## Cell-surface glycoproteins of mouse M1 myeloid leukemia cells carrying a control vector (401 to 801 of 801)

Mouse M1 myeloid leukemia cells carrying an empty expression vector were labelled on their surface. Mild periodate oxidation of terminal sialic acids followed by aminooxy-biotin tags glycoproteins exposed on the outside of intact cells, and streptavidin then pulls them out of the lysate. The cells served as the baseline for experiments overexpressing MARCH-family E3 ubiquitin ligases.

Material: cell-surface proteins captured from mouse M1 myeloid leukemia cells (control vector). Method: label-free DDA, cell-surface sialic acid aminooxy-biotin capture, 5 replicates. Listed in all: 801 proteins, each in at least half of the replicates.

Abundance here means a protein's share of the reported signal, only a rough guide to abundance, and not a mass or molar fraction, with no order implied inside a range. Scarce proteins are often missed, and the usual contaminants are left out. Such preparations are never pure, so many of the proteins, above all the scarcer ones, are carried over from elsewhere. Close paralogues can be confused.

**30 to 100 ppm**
Symbol	Protein name	Annotated in
Aars1	Alanine--tRNA ligase, cytoplasmic	cytoplasm and nucleus
Acadl	Long-chain specific acyl-CoA dehydrogenase, mitochondrial	mitochondrion
Aco2	Aconitate hydratase, mitochondrial	mitochondrion
Actg1	Gamma actin-like protein	
Acvr1b	Activin receptor type-1B	cell membrane
Adgrg5	Adhesion G-protein coupled receptor G5	cell membrane
Adpgk	ADP-dependent glucokinase	secreted
Adrb2	Beta-2 adrenergic receptor	cell membrane and early endosome
Adsl	Adenylosuccinate lyase	
Aldh2	Aldehyde dehydrogenase, mitochondrial	mitochondrion
Aldoa	Fructose-bisphosphate aldolase A	cytoplasm and myofibril
Asns	Asparagine synthetase [glutamine-hydrolyzing]	
Atp5f1a	ATP synthase F(1) complex subunit alpha, mitochondrial	mitochondrion and cell membrane
Atp5f1b	ATP synthase F(1) complex catalytic subunit beta, mitochondrial	mitochondrion
Atp6ap1	V-type proton ATPase subunit S1	endoplasmic reticulum and cytoplasmic vesicle
Cadm4	Cell adhesion molecule 4	membrane
Calr	Calreticulin	endoplasmic reticulum and cytoplasm
Cct3	T-complex protein 1 subunit gamma	cytoplasm
Cct5	T-complex protein 1 subunit epsilon	cytoplasm and cytoskeleton
Cct8	T-complex protein 1 subunit theta	cytoplasm and cytoskeleton
Cd274	Programmed cell death 1 ligand 1	cell membrane and early endosome membrane
Cd320	CD320 antigen	cell membrane
Clcn4	H(+)/Cl(-) exchange transporter 4	early endosome membrane and late endosome membrane
Clec10a	C-type lectin domain family 10 member A	membrane
Clec5a	C-type lectin domain family 5 member A	cell membrane
Clic1	Chloride intracellular channel protein 1	nucleus and cytoplasm
Cmtm7	CKLF-like MARVEL transmembrane domain-containing protein 7	membrane
Coro1a	Coronin-1A	cytoplasm and cytoskeleton
Cyc1	Cytochrome c1, heme protein, mitochondrial	mitochondrion
Cyfip2	Cytoplasmic FMR1-interacting protein 2	cytoplasm and nucleus
Cysltr1	Cysteinyl leukotriene receptor 1	cell membrane
Dkc1	H/ACA ribonucleoprotein complex subunit DKC1	nucleus and nucleolus
Dnajc7	DnaJ homolog subfamily C member 7	cytoplasm and nucleus
Dock8	Dedicator of cytokinesis protein 8	cytoplasm and cell membrane
Ecpas	Proteasome adapter and scaffold protein ECM29	endoplasmic reticulum and endosome
Eef1d	Elongation factor 1-delta	nucleus
Eef1g	Elongation factor 1-gamma	
Emc1	ER membrane protein complex subunit 1	endoplasmic reticulum
Ergic3	Endoplasmic reticulum-Golgi intermediate compartment protein 3	endoplasmic reticulum and Golgi
Ero1a	ERO1-like protein alpha	endoplasmic reticulum and Golgi
Esd	S-formylglutathione hydrolase	cytoplasm and cytoplasmic vesicle
Fcrl1	Fc receptor-like protein 1	cell membrane
Flna	Filamin-A	cytoplasm and cell cortex
Flrt3	Leucine-rich repeat transmembrane protein FLRT3	cell membrane and presynaptic cell membrane
Fzd2	Frizzled-2	membrane and cell membrane
Gars1	Glycine--tRNA ligase	cytoplasm and mitochondrion
Ggt1	Glutathione hydrolase 1 proenzyme	cell membrane
Gnb2	Guanine nucleotide-binding protein G(I)/G(S)/G(T) subunit beta-2	cytoplasm and perinuclear region
Gpr183	G-protein coupled receptor 183	cell membrane
Gusb	Beta-glucuronidase	lysosome and endoplasmic reticulum
Hadha	Trifunctional enzyme subunit alpha, mitochondrial	mitochondrion
Hide1	Protein HIDE1	membrane
Hk2	Hexokinase-2	mitochondrion and cytoplasm
Hnrnpk	Heterogeneous nuclear ribonucleoprotein K	cytoplasm and nucleus
Hyal2	Hyaluronidase-2	cell membrane
Ifnar1	Interferon alpha/beta receptor 1	cell membrane and late endosome
Iqgap1	Ras GTPase-activating-like protein IQGAP1	cell membrane and nucleus
Jaml	Junctional adhesion molecule-like	cell membrane and cell junction
Klra17	Killer cell lectin-like receptor, subfamily A, member 17	
Lbr	Delta(14)-sterol reductase LBR	nucleus and cytoplasm
Ldlrad4	Low-density lipoprotein receptor class A domain-containing protein 4	early endosome membrane
Lgals3bp	Galectin-3-binding protein	secreted and extracellular space
Lmbrd2	G-protein coupled receptor-associated protein LMBRD2	cell membrane
Lrp5	Low-density lipoprotein receptor-related protein 5	membrane and endoplasmic reticulum
Lrpprc	Leucine-rich PPR motif-containing protein, mitochondrial	mitochondrion and nucleus
Lrrc25	Leucine-rich repeat-containing protein 25	membrane and cytoplasm
Man1a2	Mannosyl-oligosaccharide 1,2-alpha-mannosidase IB	Golgi
Man2a1	Alpha-mannosidase 2	Golgi
Mcm3	DNA replication licensing factor MCM3	nucleus and chromosome
Mthfd1l	Monofunctional C1-tetrahydrofolate synthase, mitochondrial	mitochondrion
Mxra8	Matrix remodeling-associated protein 8	cell membrane and cell junction
Nop58	Nucleolar protein 58	nucleus and nucleolus
Notch1	Neurogenic locus notch homolog protein 1	cell membrane and late endosome membrane
Orai3	Protein orai-3	cell membrane
Park7	Parkinson disease protein 7 homolog	cell membrane and cytoplasm
Parp1	Poly [ADP-ribose] polymerase 1	chromosome and nucleus
Pcbp2	Poly(rC)-binding protein 2	nucleus and cytoplasm
Pcna	Proliferating cell nuclear antigen	nucleus
Pfkl	ATP-dependent 6-phosphofructokinase, liver type	cytoplasm
Pfkp	ATP-dependent 6-phosphofructokinase, platelet type	cytoplasm
Piezo1	Piezo-type mechanosensitive ion channel component 1	endoplasmic reticulum and cell membrane
Plcg2	1-phosphatidylinositol 4,5-bisphosphate phosphodiesterase gamma-2	membrane raft
Pld4	5'-3' exonuclease PLD4	endoplasmic reticulum and Golgi
Ppp2r2a	Serine/threonine-protein phosphatase 2A 55 kDa regulatory subunit B alpha isoform	
Prdx6	Peroxiredoxin-6	cytoplasm and lysosome
Prkcsh	Glucosidase 2 subunit beta	endoplasmic reticulum
Prp4k	Serine/threonine-protein kinase PRP4 homolog	nucleus and chromosome
Prps1	Ribose-phosphate pyrophosphokinase 1	
Rab5c	Ras-related protein Rab-5C	cell membrane and early endosome membrane
Ran/Rasl2-9	GTP-binding nuclear protein Ran	nucleus and cytoplasm
Relt	Tumor necrosis factor receptor superfamily member 19L	cell membrane and cytoplasm
Rnh1	Ribonuclease inhibitor	cytoplasm and nucleus
Rps12	Small ribosomal subunit protein eS12	nucleus and nucleolus
Rps27	Small ribosomal subunit protein eS27	cytoplasm and nucleus
Rps3	Small ribosomal subunit protein uS3	cytoplasm and nucleus
Sdha	Succinate dehydrogenase [ubiquinone] flavoprotein subunit, mitochondrial	mitochondrion
Sec61a1	Protein transport protein Sec61 subunit alpha isoform 1	endoplasmic reticulum
Sema6b	Semaphorin-6B	cell membrane
Sfpq	Splicing factor, proline- and glutamine-rich	nucleus and cytoplasm
Slc14a1	Urea transporter 1	cell membrane and basolateral cell membrane
Slc22a5/Slc22a21	Organic cation/carnitine transporter 2	apical cell membrane and basal cell membrane
Slc26a6	Solute carrier family 26 member 6	cell membrane and apical cell membrane
Slc9a9	Sodium/hydrogen exchanger 9	late endosome membrane and cell membrane
Sort1	Sortilin	Golgi and endosome membrane
Sppl2b	Signal peptide peptidase-like 2B	cell membrane and Golgi
Srrm1	Serine/arginine repetitive matrix protein 1	nucleus
Srrm2	Serine/arginine repetitive matrix protein 2	nucleus
Ssr1	Translocon-associated protein subunit alpha	endoplasmic reticulum
Ssrp1	FACT complex subunit SSRP1	nucleus and chromosome
Sting1	Stimulator of interferon genes protein	endoplasmic reticulum and cytoplasm
Stip1	Stress-induced-phosphoprotein 1	cytoplasm and nucleus
Stxbp3	Syntaxin-binding protein 3	cytoplasm and cytosol
Tcof1	Treacle protein	nucleus and nucleolus
Tcp1	T-complex protein 1 subunit alpha	cytoplasm and cytosol
Thrap3	Thyroid hormone receptor-associated protein 3	nucleus and nucleoplasm
Tm2d2	TM2 domain-containing protein 2	membrane
Tm2d3	TM2 domain-containing protein 3	membrane
Tm9sf3	Transmembrane 9 superfamily member 3	membrane
Tmed4	Transmembrane emp24 domain-containing protein 4	endoplasmic reticulum
Tmem165	Putative divalent cation/proton antiporter TMEM165	Golgi
Tmx3	Protein disulfide-isomerase TMX3	endoplasmic reticulum
Tnfrsf1a	Tumor necrosis factor receptor superfamily member 1A	cell membrane and Golgi
Tnfrsf26	Tumor necrosis factor receptor superfamily member 26	membrane
Tnpo1	Transportin-1	cytoplasm and nucleus
Tomm70	Mitochondrial import receptor subunit TOM70	mitochondrion
Tpm3	Tropomyosin alpha-3 chain	cytoplasm and cytoskeleton
Tpp2	Tripeptidyl-peptidase 2	cytoplasm and nucleus
Tspan13	Tetraspanin-13	membrane
Tspan31	Tetraspanin-31	membrane
Tubb4b/Tubb4a	Tubulin beta-4B chain	cytoplasm and cytoskeleton
Txndc5	Thioredoxin domain-containing protein 5	endoplasmic reticulum
Txnip	Thioredoxin-interacting protein	cytoplasm
Tyk2	Non-receptor tyrosine-protein kinase TYK2	
U2af2	Splicing factor U2AF 65 kDa subunit	nucleus
U2surp	U2 snRNP-associated SURP motif-containing protein	nucleus
Uba1	Ubiquitin-like modifier-activating enzyme 1	cytoplasm and mitochondrion
Ube2d3	Ubiquitin-conjugating enzyme E2 D3	cell membrane and endosome membrane
Vdac2	Non-selective voltage-gated ion channel VDAC2	mitochondrion and membrane
Vdac3	Non-selective voltage-gated ion channel VDAC3	mitochondrion and membrane
Xpo1	Exportin-1	cytoplasm and nucleus
Xpot	Exportin-T	nucleus and cytoplasm

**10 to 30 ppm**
Gene	Name	Annotated in
Abca2	ATP-binding cassette sub-family A member 2	endosome membrane and lysosome
Abcb4	Phosphatidylcholine translocator ABCB4	cell membrane and apical cell membrane
Abcg2	Broad substrate specificity ATP-binding cassette transporter ABCG2	cell membrane and apical cell membrane
Acly	ATP-citrate synthase	cytoplasm and cytosol
Acot7	Cytosolic acyl coenzyme A thioester hydrolase	cytoplasm and cytosol
Amigo1	Amphoterin-induced protein 1	cell membrane and perikaryon
Apool	MICOS complex subunit Mic27	mitochondrion
Arhgef2	Rho guanine nucleotide exchange factor 2	cytoplasm and cytoskeleton
Atrnl1	Attractin-like protein 1	cell membrane
Bzw1	eIF5-mimic protein 2	
Cbl	E3 ubiquitin-protein ligase CBL	cytoplasm and cell membrane
Cct4	T-complex protein 1 subunit delta	cytoplasm and melanosome
Cct7	T-complex protein 1 subunit eta	cytoplasm
Cd200r5	Cell surface glycoprotein CD200 receptor 5	membrane
Cd74	H-2 class II histocompatibility antigen gamma chain	late endosome and lysosome
Cdc37	Hsp90 co-chaperone Cdc37	cytoplasm
Clptm1	Putative lipid scramblase CLPTM1	membrane
Cnp	2',3'-cyclic-nucleotide 3'-phosphodiesterase	membrane and melanosome
Copb1	Coatomer subunit beta	cytoplasm and Golgi
Copg1	Coatomer subunit gamma-1	cytoplasm and cytosol
COX2	Cytochrome c oxidase subunit 2	
Cr2	Complement receptor type 2	cell membrane
Csf1r	Macrophage colony-stimulating factor 1 receptor	cell membrane
Ctps1	CTP synthase 1	cytoplasm and cytosol
Ddx39b/Ddx39a	Spliceosome RNA helicase Ddx39b	nucleus and cytoplasm
Ddx5	Probable ATP-dependent RNA helicase DDX5	nucleus and nucleolus
Dhx15	ATP-dependent RNA helicase DHX15	nucleus and nucleolus
Dld	Dihydrolipoyl dehydrogenase, mitochondrial	mitochondrion and nucleus
Dlg1	Disks large homolog 1	cell membrane and basolateral cell membrane
Dock2	Dedicator of cytokinesis protein 2	endomembrane system and cytoplasm
Dsp	Desmoplakin	cell junction and desmosome
Dync1li1	Cytoplasmic dynein 1 light intermediate chain 1	cytoplasm and chromosome
Ech1	Delta(3,5)-Delta(2,4)-dienoyl-CoA isomerase, mitochondrial	mitochondrion and peroxisome
Efcab14	EF-hand calcium-binding domain-containing protein 14	
Eif1/Eif1b	Eukaryotic translation initiation factor 1	cytoplasm
Elmo1	Engulfment and cell motility protein 1	cytoplasm and cell membrane
Enpp4	Bis(5'-adenosyl)-triphosphatase enpp4	cell membrane
Epb41l2	Band 4.1-like protein 2	cytoplasm and cytoskeleton
Ermp1	Endoplasmic reticulum metallopeptidase 1	endoplasmic reticulum
Fam133b	Protein FAM133B	
Fbxo6	F-box only protein 6	cytoplasm
Fdps	Farnesyl pyrophosphate synthase	cytoplasm
Fip1l1	Pre-mRNA 3'-end-processing factor FIP1	nucleus
Fkbp2	Peptidyl-prolyl cis-trans isomerase FKBP2	endoplasmic reticulum
Fkbp4	Peptidyl-prolyl cis-trans isomerase FKBP4	cytoplasm and cytosol
Ganab	Neutral alpha-glucosidase AB	endoplasmic reticulum and Golgi
Ggt5	Glutathione hydrolase 5 proenzyme	membrane
Glud1	Glutamate dehydrogenase 1, mitochondrial	mitochondrion and endoplasmic reticulum
Gnptab	N-acetylglucosamine-1-phosphotransferase subunits alpha/beta	Golgi
Golm1	Golgi membrane protein 1	Golgi
Grb2	Growth factor receptor-bound protein 2	nucleus and cytoplasm
Grpel1	GrpE protein homolog 1, mitochondrial	mitochondrion
Gspt1	Eukaryotic peptide chain release factor GTP-binding subunit ERF3A	
H2-Ab1	H-2 class II histocompatibility antigen, A-Q beta chain	membrane
H2-M3	Histocompatibility 2, M region locus 3	
Hacd3	Very-long-chain (3R)-3-hydroxyacyl-CoA dehydratase 3	endoplasmic reticulum
Hdlbp	Vigilin	cytoplasm and nucleus
Heg1	Protein HEG homolog 1	cell membrane and cell junction
Hm13	Signal peptide peptidase	endoplasmic reticulum and membrane
Hmgb1	High mobility group protein B1	nucleus and cytoplasm
Hnrnpa2b1	Heterogeneous nuclear ribonucleoproteins A2/B1	nucleus and nucleoplasm
Hnrnpa3	Heterogeneous nuclear ribonucleoprotein A3	nucleus
Hnrnpl	Heterogeneous nuclear ribonucleoprotein L	nucleus and nucleoplasm
Hsp90aa1	Heat shock protein HSP 90-alpha	nucleus and cytoplasm
Hspa4	Heat shock 70 kDa protein 4	cytoplasm
Idh2	Isocitrate dehydrogenase [NADP], mitochondrial	mitochondrion
Idh3a	Isocitrate dehydrogenase [NAD] subunit alpha, mitochondrial	mitochondrion
Idh3b	Isocitrate dehydrogenase	
Il21r	Interleukin-21 receptor	membrane
Itgb5	Integrin beta-5	cell membrane
Kct2	Keratinocyte-associated transmembrane protein 2	membrane
Kntc1	Kinetochore-associated protein 1	cytoplasm and nucleus
Lars1	Leucine--tRNA ligase, cytoplasmic	cytoplasm
Llgl1	Lethal(2) giant larvae protein homolog 1	early endosome membrane and Golgi
Lrfn1	Leucine-rich repeat and fibronectin type III domain-containing protein 1	membrane and synapse
Lrig2	Leucine-rich repeats and immunoglobulin-like domains protein 2	cell membrane and cytoplasm
Lrpap1	Alpha-2-macroglobulin receptor-associated protein	rough endoplasmic reticulum lumen and endoplasmic reticulum
Lrrc57	Leucine-rich repeat-containing protein 57	membrane
Manba	Beta-mannosidase	lysosome
Marchf3	E3 ubiquitin-protein ligase MARCHF3	cytoplasmic vesicle membrane and early endosome membrane
Mcm6	DNA replication licensing factor MCM6	nucleus and chromosome
Megf9	Multiple epidermal growth factor-like domains protein 9	membrane
Met	Hepatocyte growth factor receptor	membrane
Mgat1	Alpha-1,3-mannosyl-glycoprotein 2-beta-N-acetylglucosaminyltransferase	Golgi and cytoplasm
Mgat5	Alpha-1,6-mannosylglycoprotein 6-beta-N-acetylglucosaminyltransferase A	Golgi and perikaryon
Mogs	Mannosyl-oligosaccharide glucosidase	endoplasmic reticulum
Mpeg1	Macrophage-expressed gene 1 protein	cytoplasmic vesicle membrane and cytoplasmic vesicle
Mtch2	Mitochondrial carrier homolog 2	mitochondrion
Mthfd1	C-1-tetrahydrofolate synthase, cytoplasmic	cytoplasm
Ncapd2	Condensin complex subunit 1	nucleus and cytoplasm
Nckap1l	Nck-associated protein 1-like	membrane and cytoplasm
Ndufs1	NADH-ubiquinone oxidoreductase 75 kDa subunit, mitochondrial	mitochondrion
Nrros	Transforming growth factor beta activator LRRC33	cell membrane and endoplasmic reticulum
Nudt5	ADP-sugar pyrophosphatase	nucleus
P2ry1	P2Y purinoceptor 1	cell membrane
P2ry13	P2Y purinoceptor 13	cell membrane
Pa2g4	Proliferation-associated protein 2G4	cytoplasm and nucleus
Paics	Bifunctional phosphoribosylaminoimidazole carboxylase/phosphoribosylaminoimidazole succinocarboxamide synthetase	
Pals2	Protein PALS2	membrane
Pcdhb16	Protocadherin beta 16	
Pck2	Phosphoenolpyruvate carboxykinase [GTP], mitochondrial	
Pdcd6ip	Programmed cell death 6-interacting protein	cytoplasm and cytosol
Pigg	Phosphatidylinositol glycan anchor biosynthesis, class G	
Pira11	Paired-Ig-like receptor A11	
Plaa	Phospholipase A-2-activating protein	nucleus and cytoplasm
Plcl2	Inactive phospholipase C-like protein 2	cytoplasm
Poglut2	Protein O-glucosyltransferase 2	endoplasmic reticulum
Ppa1	Inorganic pyrophosphatase	cytoplasm
Ppia	Peptidyl-prolyl cis-trans isomerase A	cytoplasm and secreted
Ppp1cb/Ppp1cc/Ppp1ca	Serine/threonine-protein phosphatase PP1-beta catalytic subunit	cytoplasm and nucleus
Prpf38a	Pre-mRNA-splicing factor 38A	nucleus
Prpf38b	Pre-mRNA-splicing factor 38B	nucleus
Prpf40a	Pre-mRNA-processing factor 40 homolog A	nucleus
Ptbp1	Polypyrimidine tract-binding protein 1	nucleus
Ptgs1	Prostaglandin G/H synthase 1	microsome membrane and endoplasmic reticulum
Ptprf	Receptor-type tyrosine-protein phosphatase F	membrane
Pttg1ip	Pituitary tumor-transforming gene 1 protein-interacting protein	cell membrane and cytoplasm
Rab35	Ras-related protein Rab-35	cell membrane and membrane
Rack1	Small ribosomal subunit protein RACK1	cell membrane and cytoplasm
Ramp1	Receptor activity-modifying protein 1	cell membrane
Rangap1	Ran GTPase-activating protein 1	cytoplasm and nucleus
Rhog	Rho-related GTP-binding protein RhoG	cell membrane
Rnf13	E3 ubiquitin-protein ligase RNF13	endoplasmic reticulum and late endosome membrane
Rnf43	E3 ubiquitin-protein ligase RNF43	cell membrane and endoplasmic reticulum
Rpl15	Large ribosomal subunit protein eL15	cytoplasm
Rps14	Small ribosomal subunit protein uS11	cytoplasm and nucleus
Rps2	Small ribosomal subunit protein uS5	cytoplasm and nucleus
Rps5	Small ribosomal subunit protein uS7	cytoplasm and nucleus
Sae1	SUMO-activating enzyme subunit 1	nucleus
Samsn1	SAM domain-containing protein SAMSN-1	nucleus and cytoplasm
Scamp3	Secretory carrier-associated membrane protein 3	membrane
Scarb2	Lysosome membrane protein 2	lysosome
Sec61b	Protein transport protein Sec61 subunit beta	endoplasmic reticulum
Sfxn1	Sideroflexin-1	mitochondrion
Shmt2	Serine hydroxymethyltransferase, mitochondrial	mitochondrion and cytoplasm
Slc15a4	Solute carrier family 15 member 4	lysosome and endosome membrane
Slc33a1	Acetyl-coenzyme A transporter 1	endoplasmic reticulum
Slc35g1	Solute carrier family 35 member G1	cell membrane and endoplasmic reticulum
Srgap2	SLIT-ROBO Rho GTPase-activating protein 2	cell membrane and cell projection
Stat3	Signal transducer and activator of transcription 3	cytoplasm and nucleus
Stt3b	Dolichyl-diphosphooligosaccharide--protein glycosyltransferase subunit STT3B	endoplasmic reticulum
Surf4	Surfeit locus protein 4	endoplasmic reticulum and Golgi
Tagln2	Transgelin-2	
Taok3	Serine/threonine-protein kinase TAO3	cytoplasm and cell membrane
Tardbp	TAR DNA-binding protein 43	nucleus and cytoplasm
Tbcd	Tubulin-specific chaperone D	cell junction and tight junction
Tecr	Very-long-chain enoyl-CoA reductase	endoplasmic reticulum
Tgoln1/Tgoln2	Trans-Golgi network integral membrane protein 1	cell membrane and Golgi
Tmed1	Transmembrane emp24 domain-containing protein 1	cell membrane and endoplasmic reticulum
Tmem104	Transmembrane protein 104	membrane
Tmem63a	Mechanosensitive cation channel TMEM63A	lysosome and early endosome membrane
Tmem67	Meckelin	cell membrane and endoplasmic reticulum
Tmt1a	AAM-B protein	
Tnpo3	Transportin-3	nucleus and cytoplasm
Trap1	Heat shock protein 75 kDa, mitochondrial	mitochondrion
Tspan5	Tetraspanin-5	cell membrane
Ttyh2	Protein tweety homolog 2	cell membrane
Tuba4a	Tubulin alpha-4A chain	cytoplasm and cytoskeleton
Txndc15	Thioredoxin domain-containing protein 15	cell projection and cilium membrane
Ube2l3	Ubiquitin-conjugating enzyme E2 L3	nucleus and cytoplasm
Umps	Uridine 5'-monophosphate synthase	
Usp5	Ubiquitin carboxyl-terminal hydrolase 5	cytoplasm and stress granule
Usp9x	Ubiquitin carboxyl-terminal hydrolase 9X	cytoplasm and cytosol
Vamp3	Vesicle-associated membrane protein 3	early endosome membrane and recycling endosome membrane
Vav1	Proto-oncogene vav	
Vps35	Vacuolar protein sorting-associated protein 35	cytoplasm and membrane
Vwa5a	von Willebrand factor A domain-containing protein 5A	
Xpo4	Exportin-4	cytoplasm and nucleus
Xpo7	Exportin-7	cytoplasm and nucleus
Ywhab	14-3-3 protein beta/alpha	cytoplasm and melanosome
Zc3hav1	Zinc finger CCCH-type antiviral protein 1	cytoplasm and nucleus
Zranb2	Zinc finger Ran-binding domain-containing protein 2	nucleus

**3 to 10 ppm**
Gene	Protein	Annotated in
Acvr1	Activin receptor type-1	membrane
Ahcy	Adenosylhomocysteinase	cytoplasm and melanosome
Ahsa1	Activator of 90 kDa heat shock protein ATPase homolog 1	cytoplasm and cytosol
Aldh18a1	Delta-1-pyrroline-5-carboxylate synthase	mitochondrion
Aldh9a1	4-trimethylaminobutyraldehyde dehydrogenase	cytoplasm and cytosol
Ankh	Mineralization regulator ANKH	cell membrane
Ap2b1	AP-2 complex subunit beta	cell membrane and membrane
Apex1	DNA repair nuclease/redox regulator APEX1	nucleus and nucleolus
Arf1/Arf3/Arf2/…	ADP-ribosylation factor 1	Golgi and synapse
Arl6ip4	ADP-ribosylation factor-like protein 6-interacting protein 4	nucleus and nucleolus
Asrgl1	Isoaspartyl peptidase/L-asparaginase	cytoplasm
Atp6v0a2	V-type proton ATPase 116 kDa subunit a 2	cell membrane and endosome membrane
Atp8b4	Phospholipid-transporting ATPase	
Bccip	BRCA2 and CDKN1A-interacting protein	nucleus and cytoplasm
Calu	Calumenin	endoplasmic reticulum and Golgi
Capzb	F-actin-capping protein subunit beta	cytoplasm and cytoskeleton
Casp8	Caspase-8	cytoplasm and nucleus
Cat	Catalase	peroxisome
Cd93	Complement component C1q receptor	cell membrane
Cds2	Phosphatidate cytidylyltransferase 2	endoplasmic reticulum
Cnbp	CCHC-type zinc finger nucleic acid binding protein	nucleus and cytoplasm
Csnk1g3/Csnk1g2/Csnk1g1	Casein kinase I isoform gamma-3	cytoplasm
Cyb5r3	NADH-cytochrome b5 reductase 3	endoplasmic reticulum and mitochondrion
Def6	Differentially expressed in FDCP 6	cytoplasm and cell membrane
Ebp	3-beta-hydroxysteroid-Delta(8),Delta(7)-isomerase	endoplasmic reticulum and nucleus
Eci1	Enoyl-CoA delta isomerase 1, mitochondrial	mitochondrion
Efr3a	Protein EFR3 homolog A	cell membrane and cytoplasm
Eif2b1	Translation initiation factor eIF2B subunit alpha	cytoplasm and cytosol
Eif4g1	Eukaryotic translation initiation factor 4 gamma 1	cytoplasm and nucleus
Eif4g2	Eukaryotic translation initiation factor 4 gamma 2	
Epha7	Ephrin type-A receptor 7	cell membrane
Ero1b	ERO1-like protein beta	endoplasmic reticulum
Fam3a	Protein FAM3A	secreted
Flnb	Filamin-B	cytoplasm and cell cortex
Gdi2	Rab GDP dissociation inhibitor beta	cytoplasm and membrane
Glrx3	Glutaredoxin-3	cytoplasm and cytosol
Gmps	GMP synthase [glutamine-hydrolyzing]	cytoplasm and cytosol
Gnas	Guanine nucleotide-binding protein G(s) subunit alpha isoforms short	cell membrane
Gnb1	Guanine nucleotide-binding protein G(I)/G(S)/G(T) subunit beta-1	
Hist1h2al	Histone H2A	
Hmgb2	High mobility group protein B2	nucleus and chromosome
Hnrnpf	Heterogeneous nuclear ribonucleoprotein F	nucleus and nucleoplasm
Il7r	Interleukin-7 receptor subunit alpha	membrane
Klrb1f	Killer cell lectin-like receptor subfamily B member 1F	membrane
Lrrc40	Leucine-rich repeat-containing protein 40	
Lsp1	Lymphocyte-specific protein 1	cell membrane
Lst1	Leukocyte-specific transcript 1 protein	membrane
Lyn	Tyrosine-protein kinase Lyn	cell membrane and nucleus
Mapk1	Mitogen-activated protein kinase 1	cytoplasm and cytoskeleton
Mars1	Methionine--tRNA ligase, cytoplasmic	cytoplasm and cytosol
Mat2a	S-adenosylmethionine synthase isoform type-2	
Mcm5	DNA replication licensing factor MCM5	nucleus and chromosome
Mrpl12	Large ribosomal subunit protein bL12m	mitochondrion
Msn/Rdx	Moesin	cell membrane and cytoplasm
Naa15	N-alpha-acetyltransferase 15, NatA auxiliary subunit	cytoplasm and nucleus
Napa	Alpha-soluble NSF attachment protein	cell membrane
Ndufab1	Acyl carrier protein, mitochondrial	mitochondrion
Nop56	Nucleolar protein 56	nucleus and nucleolus
Pcdhb5	Protocadherin beta 5	
Pfas	Phosphoribosylformylglycinamidine synthase	cytoplasm
Plcb4	Phosphoinositide phospholipase C	
Pld3	5'-3' exonuclease PLD3	endoplasmic reticulum and lysosome
Procr	Endothelial protein C receptor	membrane
Psmd13	26S proteasome non-ATPase regulatory subunit 13	
Psmd3	26S proteasome non-ATPase regulatory subunit 3	
Ptpn1	Tyrosine-protein phosphatase non-receptor type 1	endoplasmic reticulum
Rac1/Rac3	Ras-related C3 botulinum toxin substrate 1	cell membrane and melanosome
Rpl27a	Large ribosomal subunit protein uL15	cytoplasm
Rpl30	Large ribosomal subunit protein eL30	cytoplasm
Rps4x	Small ribosomal subunit protein eS4	cytoplasm and nucleus
Sec63	Translocation protein SEC63 homolog	endoplasmic reticulum
Sel1l	Protein sel-1 homolog 1	endoplasmic reticulum
Sema4c	Semaphorin-4C	postsynaptic density membrane and cytoplasmic vesicle
Shmt1	Serine hydroxymethyltransferase, cytosolic	cytoplasm
Sidt2	SID1 transmembrane family member 2	lysosome and cell membrane
Slc12a5	Solute carrier family 12 member 5	cell membrane and cell projection
Slc25a20	Mitochondrial carnitine/acylcarnitine carrier protein	mitochondrion
Spcs3	Signal peptidase complex subunit 3	endoplasmic reticulum
Spred1	Sprouty-related, EVH1 domain-containing protein 1	cell membrane and membrane
Supt16h	FACT complex subunit SPT16	nucleus and chromosome
Tbc1d10a	TBC1 domain family member 10A	cell projection and microvillus
Tram1	Translocating chain-associated membrane protein 1	endoplasmic reticulum
Uba2	SUMO-activating enzyme subunit 2	cytoplasm and nucleus
Usp14	Ubiquitin carboxyl-terminal hydrolase 14	cytoplasm and cell membrane
Vamp7	Vesicle-associated membrane protein 7	cytoplasmic vesicle and secretory vesicle membrane

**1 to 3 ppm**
Symbol	Protein name	Annotated in
Casp1	Caspase-1	cytoplasm and cell membrane
Prpf8	Pre-mRNA-processing-splicing factor 8	nucleus
Usp24	Ubiquitin carboxyl-terminal hydrolase 24	